== Arabidopsis thaliana PER27 (Peroxidase 27) ==

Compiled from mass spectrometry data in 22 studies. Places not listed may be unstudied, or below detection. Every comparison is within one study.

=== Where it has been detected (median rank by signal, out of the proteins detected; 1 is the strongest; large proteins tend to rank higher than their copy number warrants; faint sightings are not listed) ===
root	#450 of 4800 (7 studies, 100 to 1100)
seedling	#1400 of 4000 (13 studies, middle half 1000 to 1900)
whole plant	#2300 of 5500 (2 studies, 1600 to 3000)
shoot	#2500 of 6100 (2 studies, 1900 to 3100)

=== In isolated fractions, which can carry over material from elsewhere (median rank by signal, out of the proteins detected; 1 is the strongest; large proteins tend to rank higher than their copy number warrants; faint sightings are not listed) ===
root, plasma membrane	#470 of 4800 (1 study)

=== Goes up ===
nitrogen starvation vs control with nitrogen, in Arabidopsis thaliana Col-0 plants: 3.6-fold (n=4)

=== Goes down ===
96 h white light vs 0 h (etiolated), in whole seedlings of Arabidopsis thaliana Col-0 grown 3 days in the dark: 1.7-fold (n=3)
150 mM NaCl for 2 days vs untreated, in Col-0, in seedlings of Arabidopsis thaliana Col-0: 3.3-fold (n=3)
ctu2 mutant vs wild type, in shoots of 15-day-old Arabidopsis thaliana seedlings: 1.7-fold (n=6)